## LOX1.3 – Seed linoleate 9S-lipoxygenase-3 in Glycine max

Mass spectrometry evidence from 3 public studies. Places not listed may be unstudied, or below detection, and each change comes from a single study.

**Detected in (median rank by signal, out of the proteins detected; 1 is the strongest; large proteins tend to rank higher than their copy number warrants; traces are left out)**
• miso (microbial community with Glycine max) | #7 of 1200 (1 study)
• tofu | #8 of 1300 (1 study)
• tempeh (microbial community with Glycine max) | #14 of 1100 (1 study)
• soy milk | #43 of 160 (1 study)
• seed | #380 of 3500 (1 study)